== Saccharomyces cerevisiae Suppressor of lethality of KEX2 GAS1 double null mutant protein 1 (SKG1) ==

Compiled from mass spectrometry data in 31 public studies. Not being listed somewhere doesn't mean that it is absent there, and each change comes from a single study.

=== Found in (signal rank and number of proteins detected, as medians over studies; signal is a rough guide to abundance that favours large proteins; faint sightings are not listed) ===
cultured cells; no. 2400 of 3900 (24 studies, middle half 1900 to 2500)

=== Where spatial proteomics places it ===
plasma membrane; yeast cells

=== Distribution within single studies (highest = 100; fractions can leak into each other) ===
fractions of cultured cells: ER membranes, Rtn1 immunoisolation 100, carbonate-washed membranes 74, crude membranes 43, whole 27
fractions of cultured cells: 30 kDa filter retentate 100, 50 kDa filter retentate 46, 100 kDa filter retentate 29

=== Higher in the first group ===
psr1 psr2 double deletion vs wild type [Saccharomyces cerevisiae P1 strain colonies grown 4 days on GMA medium]: 1.6-fold (n=3)
37 °C vs 23 °C in wild type [mitochondria isolated from Saccharomyces cerevisiae YPH499 cells]: 1.6-fold (n=4)

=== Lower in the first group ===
atg13 deletion vs wild type, both under nitrogen starvation [Saccharomyces cerevisiae W303-derived yeast cells]: 1.6-fold (n=3)

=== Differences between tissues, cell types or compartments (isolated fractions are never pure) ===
Elo3-isolated ER membranes vs whole cell lysate [Saccharomyces cerevisiae cells expressing Elo3 bait grown in SCD complete medium]: 3.9-fold higher (n=3)
Rtn1-isolated ER membranes vs whole cell lysate [Saccharomyces cerevisiae cells expressing Rtn1 bait grown in SCD complete medium]: 3.9-fold higher (n=3)

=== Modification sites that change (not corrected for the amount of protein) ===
S215 phosphorylation (P36169): nitrogen starvation vs exponential growth, wild type [Saccharomyces cerevisiae wild-type cells grown in synthetic dextrose complete medium]: 1.5-fold lower (n=6)
S238 phosphorylation (P36169): starvation vs exponential growth [Saccharomyces cerevisiae BY4741 cells]: 7.3-fold higher (n=2)
S257 phosphorylation (P36169): nitrogen starvation vs exponential growth, wild type [Saccharomyces cerevisiae wild-type cells grown in synthetic dextrose complete medium]: 1.6-fold higher (n=6)
S276 phosphorylation (P36169): PKA inhibitor vs untreated, in exponential growth [Saccharomyces cerevisiae cells grown in SD medium]: 4.4-fold lower (n=3)
S276 phosphorylation (P36169): 8 days of starvation vs exponential growth, both untreated [Saccharomyces cerevisiae cells grown in SD medium]: quantified only in exponential untreated (n=3)
S276 phosphorylation (P36169): nitrogen starvation vs exponential growth, wild type [Saccharomyces cerevisiae wild-type cells grown in synthetic dextrose complete medium]: 1.6-fold lower (n=6)
S280 phosphorylation (P36169): PKA inhibitor vs untreated, in exponential growth [Saccharomyces cerevisiae cells grown in SD medium]: 2-fold lower (n=3)
S280 phosphorylation (P36169): 8 days of starvation vs exponential growth, both untreated [Saccharomyces cerevisiae cells grown in SD medium]: quantified only in exponential untreated (n=3)
S280 phosphorylation (P36169): starvation vs exponential growth [Saccharomyces cerevisiae BY4741 cells]: quantified only in Exponential (n=2)
S75 phosphorylation (P36169): nitrogen starvation vs exponential growth, wild type [Saccharomyces cerevisiae wild-type cells grown in synthetic dextrose complete medium]: 2.5-fold higher (n=6)
T212 phosphorylation (P36169): starvation vs exponential growth [Saccharomyces cerevisiae BY4741 cells]: 7.9-fold higher (n=2)
T273 phosphorylation (P36169): nitrogen starvation vs exponential growth, wild type [Saccharomyces cerevisiae wild-type cells grown in synthetic dextrose complete medium]: 1.8-fold lower (n=6)
T273 phosphorylation (P36169): starvation vs exponential growth [Saccharomyces cerevisiae BY4741 cells]: 16-fold lower (n=2)